== Proteins co-purifying with herpesvirus ORF57::mCherry versus mCherry alone in arsenite-stressed human SH-SY5Y cells ==

ORF57, an mRNA-handling protein of Kaposi's sarcoma-associated herpesvirus, was expressed as an mCherry fusion in human SH-SY5Y neuroblastoma cells, with mCherry alone as the control. Both lines were treated with 300 µM sodium arsenite for 90 minutes. Arsenite triggers the integrated stress response and stress-granule assembly. Anti-RFP pull-downs then captured proteins associated with each bait.

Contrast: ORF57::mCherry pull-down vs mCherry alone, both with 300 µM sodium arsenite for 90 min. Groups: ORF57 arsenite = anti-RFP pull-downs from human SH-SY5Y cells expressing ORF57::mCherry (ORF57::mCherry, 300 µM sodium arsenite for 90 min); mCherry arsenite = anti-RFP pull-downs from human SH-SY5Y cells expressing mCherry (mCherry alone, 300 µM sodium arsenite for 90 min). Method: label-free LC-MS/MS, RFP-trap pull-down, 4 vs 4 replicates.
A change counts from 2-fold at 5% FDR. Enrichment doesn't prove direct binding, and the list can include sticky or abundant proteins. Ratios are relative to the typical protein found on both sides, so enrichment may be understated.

Of 400 proteins compared, 59 were enriched.

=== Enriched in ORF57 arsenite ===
- ZC3HAV1	8.5-fold, 4/4 agree
- TAF15	8.3-fold, 4/4 agree
- HNRNPA2B1	5.7-fold, 4/4 agree
- HELZ2	5.3-fold, 4/4 agree
- FUS	4.5-fold, 4/4 agree
- EIF2AK2	4.4-fold, 4/4 agree
- DDX1	3.8-fold, 4/4 agree
- TRIM25	3.8-fold, 4/4 agree
- HNRNPDL	3.4-fold, 4/4 agree
- HNRNPA3	3.3-fold, 4/4 agree
- RPL18A	3.1-fold, 4/4 agree
- MTDH	3-fold, 4/4 agree
- PABPC4	2.9-fold, 4/4 agree
- DHX30	2.8-fold, 4/4 agree
- RPL13	2.8-fold, 4/4 agree
- STAU1	2.7-fold, 4/4 agree
- PABPC1/PABPC3	2.7-fold, 4/4 agree
- KHDRBS1	2.6-fold, 4/4 agree
- MRPS5	2.6-fold, 4/4 agree
- RPL24	2.6-fold, 4/4 agree
- RPL35A	2.5-fold, 4/4 agree
- HNRNPUL1	2.5-fold, 4/4 agree
- MRPS9	2.5-fold, 4/4 agree
- SART3	2.5-fold, 4/4 agree
- RRBP1	2.5-fold, 4/4 agree
- PURB	2.5-fold, 4/4 agree
- PRRC2C	2.4-fold, 4/4 agree
- ASPH	2.4-fold, 4/4 agree
- RTCB	2.4-fold, 4/4 agree
- SRP72	2.4-fold, 3/3 agree
- SYNCRIP	2.4-fold, 4/4 agree
- HNRNPA1/HNRNPA1L2	2.3-fold, 4/4 agree
- RRP12	2.3-fold, 4/4 agree
- MYO6	2.3-fold, 4/4 agree
- NSUN2	2.3-fold, 4/4 agree
- RPL21	2.3-fold, 4/4 agree
- FAM98B	2.3-fold, 4/4 agree
- RPL6	2.3-fold, 4/4 agree
- RPS9	2.3-fold, 4/4 agree
- RPN1	2.3-fold, 4/4 agree
- DTX3L	2.2-fold, 4/4 agree
- IGF2BP3	2.2-fold, 4/4 agree
- TRMT10C	2.2-fold, 4/4 agree
- RPS2	2.2-fold, 4/4 agree
- RPL17	2.1-fold, 4/4 agree
- RPL7	2.1-fold, 4/4 agree
- SRP68	2.1-fold, 4/4 agree
- RPL13A	2.1-fold, 4/4 agree
- CSDE1	2.1-fold, 2/2 agree
- CKAP4	2.1-fold, 4/4 agree
- NCL	2-fold, 4/4 agree
- HNRNPF	2-fold, 4/4 agree
- RPL5	2-fold, 4/4 agree

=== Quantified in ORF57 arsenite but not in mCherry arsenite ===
- RPLP0	4/4 replicates
- DDOST	4/4 replicates
- PSMD2	4/4 replicates
- OASL	4/4 replicates
- SRPK1/SRPK3/SRPK2	4/4 replicates
- ZNFX1	4/4 replicates

The strongest enrichments are antiviral and RNA-binding factors: ZC3HAV1, TRIM25, PKR (EIF2AK2), HELZ2, OASL and ZNFX1, together with the FET proteins TAF15 and FUS and several hnRNPs. Cytoplasmic ribosomal proteins and poly(A)-binding proteins also co-purify with the fusion. Some of these associations may be bridged by RNA rather than reflect direct binding to ORF57.